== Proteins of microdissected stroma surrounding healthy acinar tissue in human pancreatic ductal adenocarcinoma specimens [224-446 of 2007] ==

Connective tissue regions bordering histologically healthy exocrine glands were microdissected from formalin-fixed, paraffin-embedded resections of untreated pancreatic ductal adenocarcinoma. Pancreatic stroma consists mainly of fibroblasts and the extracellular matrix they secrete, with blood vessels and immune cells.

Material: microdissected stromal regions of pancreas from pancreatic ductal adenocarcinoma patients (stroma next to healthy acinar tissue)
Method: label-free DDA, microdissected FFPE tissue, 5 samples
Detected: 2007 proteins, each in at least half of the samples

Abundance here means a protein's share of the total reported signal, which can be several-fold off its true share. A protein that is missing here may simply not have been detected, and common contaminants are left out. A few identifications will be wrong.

224. Poly [ADP-ribose] polymerase 1 (PARP1) [350 ppm]
225. Heterogeneous nuclear ribonucleoproteins C1/C2 (HNRNPC) [350 ppm]
226. Apolipoprotein A-II (APOA2) [350 ppm]
227. Eukaryotic translation initiation factor 3 subunit A (EIF3A) [340 ppm]
228. Trypsin-2 (PRSS2) [340 ppm]
229. Tropomyosin beta chain (TPM2) [340 ppm]
230. U1 small nuclear ribonucleoprotein 70 kDa (SNRNP70) [340 ppm]
231. 2-oxoglutarate dehydrogenase complex component E1 (OGDH) [340 ppm]
232. Superoxide dismutase [Mn], mitochondrial (SOD2) [330 ppm]
233. Tubulin-specific chaperone A (TBCA) [330 ppm]
234. Phosphoacetylglucosamine mutase (PGM3) [330 ppm]
235. Prohibitin 1 (PHB1) [330 ppm]
236. Ubiquitin-like modifier-activating enzyme 1 (UBA1) [330 ppm]
237. Prohibitin-2 (PHB2) [320 ppm]
238. Epoxide hydrolase 1 (EPHX1) [320 ppm]
239. Adipocyte enhancer-binding protein 1 (AEBP1) [320 ppm]
240. Immunoglobulin gamma-1 heavy chain (P0DOX5) [320 ppm]
241. Vitronectin (VTN) [320 ppm]
242. Peroxiredoxin-4 (PRDX4) [320 ppm]
243. Apolipoprotein A-IV (APOA4) [310 ppm]
244. Complement factor B (CFB) [310 ppm, seen in 4 of 5]
245. Tyrosine--tRNA ligase, cytoplasmic (YARS1) [310 ppm]
246. Stress-70 protein, mitochondrial (HSPA9) [310 ppm]
247. Eukaryotic translation initiation factor 5A-1 (EIF5A) [300 ppm]
248. Small ribosomal subunit protein uS2 (RPSA) [300 ppm]
249. Large ribosomal subunit protein uL23 (RPL23A) [300 ppm]
250. Collagen alpha-1(XVIII) chain (COL18A1) [300 ppm]
251. Hemoglobin subunit delta (HBD) [290 ppm]
252. Calmodulin-3 (CALM3) [290 ppm]
253. Protein S100-A10 (S100A10) [290 ppm]
254. Apolipoprotein E (APOE) [290 ppm]
255. Plastin-3 (PLS3) [290 ppm]
256. WD repeat-containing protein 1 (WDR1) [290 ppm]
257. Cathepsin G (CTSG) [290 ppm]
258. Tropomyosin alpha-3 chain (TPM3) [290 ppm]
259. Small ribosomal subunit protein uS11 (RPS14) [290 ppm]
260. Laminin subunit beta-1 (LAMB1) [280 ppm]
261. Aconitate hydratase, mitochondrial (ACO2) [280 ppm]
262. Isocitrate dehydrogenase [NADP] cytoplasmic (IDH1) [280 ppm]
263. Amine oxidase [copper-containing] 3 (AOC3) [280 ppm]
264. Malate dehydrogenase, cytoplasmic (MDH1) [270 ppm]
265. Programmed cell death 6-interacting protein (PDCD6IP) [270 ppm]
266. L-lactate dehydrogenase B chain (LDHB) [270 ppm]
267. SH3 domain-binding glutamic acid-rich-like protein 3 (SH3BGRL3) [270 ppm]
268. Glycine amidinotransferase, mitochondrial (GATM) [260 ppm]
269. Solute carrier family 25 member 3 (SLC25A3) [260 ppm]
270. Galectin-3-binding protein (LGALS3BP) [260 ppm]
271. 4-trimethylaminobutyraldehyde dehydrogenase (ALDH9A1) [260 ppm]
272. Citrate synthase, mitochondrial (CS) [260 ppm]
273. Hsc70-interacting protein (ST13) [260 ppm]
274. Very-long-chain (3R)-3-hydroxyacyl-CoA dehydratase 3 (HACD3) [260 ppm]
275. Large ribosomal subunit protein eL13 (RPL13) [260 ppm]
276. Myoferlin (MYOF) [260 ppm]
277. Fermitin family homolog 2 (FERMT2) [250 ppm]
278. Src substrate cortactin (CTTN) [250 ppm]
279. Heterogeneous nuclear ribonucleoprotein R (HNRNPR) [250 ppm]
280. AP-2 complex subunit mu (AP2M1) [250 ppm]
281. Thrombospondin-1 (THBS1) [250 ppm]
282. Arginase-1 (ARG1) [250 ppm]
283. Adenylyl cyclase-associated protein 1 (CAP1) [250 ppm]
284. Lamin-B1 (LMNB1) [250 ppm]
285. Lactotransferrin (LTF) [250 ppm]
286. Protein PML (PML) [250 ppm]
287. Large ribosomal subunit protein uL2 (RPL8) [250 ppm]
288. Bile salt-activated lipase (CEL) [240 ppm]
289. Galectin-3 (LGALS3) [240 ppm]
290. Actin-related protein 2 (ACTR2) [240 ppm]
291. F-actin-capping protein subunit alpha-1 (CAPZA1) [240 ppm]
292. Signal transducer and activator of transcription 3 (STAT3) [240 ppm]
293. A-kinase anchor protein 12 (AKAP12) [240 ppm]
294. Histone H1.5 (H1-5) [240 ppm]
295. Heterogeneous nuclear ribonucleoprotein A3 (HNRNPA3) [240 ppm]
296. Heterogeneous nuclear ribonucleoprotein A1 (HNRNPA1) [240 ppm]
297. Proteasome subunit alpha type-1 (PSMA1) [240 ppm]
298. Fibulin-5 (FBLN5) [240 ppm]
299. Protein transport protein Sec61 subunit alpha isoform 1 (SEC61A1) [240 ppm]
300. Septin-7 (SEPTIN7) [240 ppm]
301. Argininosuccinate synthase (ASS1) [230 ppm]
302. Inter-alpha-trypsin inhibitor heavy chain H4 (ITIH4) [230 ppm]
303. 6-phosphogluconate dehydrogenase, decarboxylating (PGD) [230 ppm]
304. Small ribosomal subunit protein eS6 (RPS6) [230 ppm]
305. Matrin-3 (MATR3) [230 ppm]
306. GDP-L-fucose synthase (GFUS) [230 ppm]
307. Complement component C9 (C9) [230 ppm]
308. DNA damage-binding protein 1 (DDB1) [230 ppm]
309. Immunoglobulin lambda-1 light chain (P0DOX8) [220 ppm]
310. Putative hydrolase DDAH2 (DDAH2) [220 ppm]
311. Nuclear mitotic apparatus protein 1 (NUMA1) [220 ppm]
312. Large ribosomal subunit protein uL18 (RPL5) [220 ppm]
313. Chloride intracellular channel protein 1 (CLIC1) [220 ppm]
314. Rho GTPase-activating protein 1 (ARHGAP1) [220 ppm]
315. Methanethiol oxidase (SELENBP1) [220 ppm]
316. Proteasome subunit beta type-5 (PSMB5) [220 ppm]
317. Serine/threonine-protein kinase OSR1 (OXSR1) [220 ppm]
318. Elongation factor 1-beta (EEF1B2) [220 ppm]
319. Calpain-1 catalytic subunit (CAPN1) [220 ppm]
320. Large ribosomal subunit protein uL29 (RPL35) [220 ppm]
321. Calponin-3 (CNN3) [220 ppm]
322. Unconventional myosin-Id (MYO1D) [220 ppm]
323. Thioredoxin-dependent peroxide reductase, mitochondrial (PRDX3) [210 ppm]
324. All-trans-retinol dehydrogenase [NAD(+)] ADH1B (ADH1B) [210 ppm]
325. Thymidine phosphorylase (TYMP) [210 ppm]
326. Septin-9 (SEPTIN9) [210 ppm]
327. Hemopexin (HPX) [210 ppm]
328. Parkinson disease protein 7 (PARK7) [210 ppm]
329. Coagulation factor XIII A chain (F13A1) [210 ppm]
330. Small ribosomal subunit protein uS9 (RPS16) [210 ppm]
331. Gasdermin-A (GSDMA) [210 ppm]
332. GTP-binding nuclear protein Ran (RAN) [210 ppm]
333. 14-3-3 protein gamma (YWHAG) [210 ppm]
334. ATP-dependent RNA helicase DDX3X (DDX3X) [210 ppm]
335. UDP-glucose 6-dehydrogenase (UGDH) [200 ppm]
336. Proliferation-associated protein 2G4 (PA2G4) [200 ppm]
337. Beta-2-microglobulin (B2M) [200 ppm]
338. Thymidine kinase 2, mitochondrial (TK2) [200 ppm]
339. Non-POU domain-containing octamer-binding protein (NONO) [200 ppm]
340. Nidogen-1 (NID1) [200 ppm]
341. Small ribosomal subunit protein eS19 (RPS19) [200 ppm]
342. Calpain-2 catalytic subunit (CAPN2) [200 ppm]
343. Bleomycin hydrolase (BLMH) [200 ppm]
344. Large ribosomal subunit protein eL34 (RPL34) [200 ppm]
345. Immunoglobulin heavy constant mu (IGHM) [200 ppm]
346. NADH-cytochrome b5 reductase 3 (CYB5R3) [200 ppm]
347. Elongation factor 1-gamma (EEF1G) [200 ppm]
348. Calponin-2 (CNN2) [200 ppm]
349. Ras-related protein Rab-14 (RAB14) [200 ppm]
350. LIM domain and actin-binding protein 1 (LIMA1) [190 ppm]
351. GDP-mannose 4,6 dehydratase (GMDS) [190 ppm]
352. Phosphoglycerate mutase 1 (PGAM1) [190 ppm]
353. Synaptic vesicle membrane protein VAT-1 homolog (VAT1) [190 ppm]
354. Nicotinamide N-methyltransferase (NNMT) [190 ppm]
355. Large ribosomal subunit protein eL31 (RPL31) [190 ppm]
356. Heat shock 70 kDa protein 1B (HSPA1B) [190 ppm]
357. Ferritin heavy chain (FTH1) [190 ppm]
358. PDZ and LIM domain protein 5 (PDLIM5) [190 ppm]
359. Small ribosomal subunit protein uS8 (RPS15A) [190 ppm]
360. Adenosylhomocysteinase (AHCY) [190 ppm]
361. Large ribosomal subunit protein uL13 (RPL13A) [190 ppm]
362. F-actin-capping protein subunit beta (CAPZB) [190 ppm]
363. Protein POF1B (POF1B) [190 ppm]
364. Cytosol aminopeptidase (LAP3) [190 ppm]
365. Glutamine--fructose-6-phosphate aminotransferase [isomerizing] 1 (GFPT1) [190 ppm]
366. Transcription factor A, mitochondrial (TFAM) [180 ppm]
367. MICOS complex subunit MIC60 (IMMT) [180 ppm]
368. Adenosine kinase (ADK) [180 ppm]
369. T-complex protein 1 subunit zeta (CCT6A) [180 ppm]
370. PDZ and LIM domain protein 7 (PDLIM7) [180 ppm]
371. Aldehyde oxidase (AOX1) [180 ppm]
372. Signal transducer and activator of transcription 1-alpha/beta (STAT1) [180 ppm]
373. Flavin reductase (NADPH) (BLVRB) [180 ppm]
374. Collagen alpha-3(VI) chain (COL6A3) [180 ppm]
375. Splicing factor, proline- and glutamine-rich (SFPQ) [180 ppm]
376. Villin-like protein (VILL) [180 ppm, seen in 4 of 5]
377. Ezrin (EZR) [180 ppm]
378. Prolow-density lipoprotein receptor-related protein 1 (LRP1) [180 ppm]
379. Mucin-5AC (MUC5AC) [180 ppm]
380. 14-3-3 protein theta (YWHAQ) [180 ppm]
381. Aldehyde dehydrogenase, mitochondrial (ALDH2) [170 ppm]
382. D-dopachrome decarboxylase (DDT) [170 ppm]
383. Latent-transforming growth factor beta-binding protein 2 (LTBP2) [170 ppm]
384. Eukaryotic translation initiation factor 2 subunit 1 (EIF2S1) [170 ppm]
385. Bifunctional glutamate/proline--tRNA ligase (EPRS1) [170 ppm]
386. Large ribosomal subunit protein eL18 (RPL18) [170 ppm]
387. Utrophin (UTRN) [170 ppm]
388. Non-selective voltage-gated ion channel VDAC1 (VDAC1) [170 ppm]
389. T-complex protein 1 subunit gamma (CCT3) [170 ppm]
390. Heterogeneous nuclear ribonucleoprotein U (HNRNPU) [170 ppm]
391. Alpha-2-HS-glycoprotein (AHSG) [170 ppm]
392. Glucosidase 2 subunit beta (PRKCSH) [170 ppm]
393. Annexin A11 (ANXA11) [170 ppm]
394. Protein S100-A16 (S100A16) [170 ppm]
395. Hypoxia up-regulated protein 1 (HYOU1) [170 ppm]
396. Plasma protease C1 inhibitor (SERPING1) [170 ppm]
397. Cysteine and glycine-rich protein 1 (CSRP1) [170 ppm]
398. General vesicular transport factor p115 (USO1) [170 ppm]
399. Puromycin-sensitive aminopeptidase (NPEPPS) [170 ppm]
400. Importin subunit beta-1 (KPNB1) [170 ppm]
401. T-complex protein 1 subunit theta (CCT8) [160 ppm]
402. Endoplasmic reticulum resident protein 44 (ERP44) [160 ppm, seen in 4 of 5]
403. Large ribosomal subunit protein uL3 (RPL3) [160 ppm]
404. Fructose-1,6-bisphosphatase 1 (FBP1) [160 ppm]
405. Coatomer subunit beta' (COPB2) [160 ppm]
406. Peripherin (PRPH) [160 ppm]
407. ATP-dependent RNA helicase A (DHX9) [160 ppm]
408. 14-3-3 protein eta (YWHAH) [160 ppm]
409. C->U-editing enzyme APOBEC-2 (APOBEC2) [160 ppm, seen in 4 of 5]
410. Vitamin D-binding protein (GC) [160 ppm]
411. Large ribosomal subunit protein eL22 (RPL22) [160 ppm]
412. Large ribosomal subunit protein eL28 (RPL28) [160 ppm]
413. Dihydropyrimidinase-related protein 2 (DPYSL2) [160 ppm]
414. Adenylate kinase isoenzyme 1 (AK1) [160 ppm]
415. Vesicle-associated membrane protein 8 (VAMP8) [160 ppm, seen in 4 of 5]
416. Isoleucine--tRNA ligase, mitochondrial (IARS2) [160 ppm]
417. Copine-3 (CPNE3) [160 ppm]
418. Glutamate dehydrogenase 1, mitochondrial (GLUD1) [160 ppm]
419. Ras-related protein Rab-11B (RAB11B) [150 ppm]
420. Proteasome subunit alpha type-5 (PSMA5) [150 ppm]
421. Heterochromatin protein 1-binding protein 3 (HP1BP3) [150 ppm]
422. Superoxide dismutase [Cu-Zn] (SOD1) [150 ppm]
423. Trypsin-3 (PRSS3) [150 ppm]
424. Ras-related protein Rap-1b (RAP1B) [150 ppm]
425. Fibulin-2 (FBLN2) [150 ppm]
426. Mitotic checkpoint protein BUB3 (BUB3) [150 ppm]
427. Large ribosomal subunit protein uL1 (RPL10A) [150 ppm]
428. Lysosome-associated membrane glycoprotein 1 (LAMP1) [150 ppm]
429. T-complex protein 1 subunit delta (CCT4) [150 ppm]
430. Aldo-keto reductase family 1 member A1 (AKR1A1) [150 ppm]
431. Ras-related protein Rab-10 (RAB10) [150 ppm]
432. Myosin regulatory light chain 12B (MYL12B) [150 ppm]
433. Single-stranded DNA-binding protein, mitochondrial (SSBP1) [150 ppm]
434. Stromal interaction molecule 1 (STIM1) [150 ppm, seen in 3 of 5]
435. ADP-ribosylation factor 4 (ARF4) [140 ppm]
436. Septin-11 (SEPTIN11) [140 ppm]
437. Coatomer subunit beta (COPB1) [140 ppm]
438. Tryptase alpha/beta-1 (TPSAB1) [140 ppm]
439. Prostaglandin E synthase 3 (PTGES3) [140 ppm]
440. Large ribosomal subunit protein eL33 (RPL35A) [140 ppm]
441. Vesicle-trafficking protein SEC22b (SEC22B) [140 ppm]
442. U5 small nuclear ribonucleoprotein 200 kDa helicase (SNRNP200) [140 ppm]
443. Kinectin (KTN1) [140 ppm]
444. Complement C1q subcomponent subunit B (C1QB) [140 ppm]
445. Guanine nucleotide-binding protein G(q) subunit alpha (GNAQ) [140 ppm]
446. S-adenosylhomocysteine hydrolase-like protein 1 (AHCYL1) [140 ppm]